TG 12:0_12:0_18:0

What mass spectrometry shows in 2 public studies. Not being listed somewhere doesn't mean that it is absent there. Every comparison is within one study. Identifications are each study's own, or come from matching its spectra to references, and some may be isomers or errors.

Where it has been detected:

blood plasma (Homo sapiens) [1 study]
lung (Mus musculus) [1 study]
lung (Mus musculus with Mycobacterium tuberculosis) [1 study]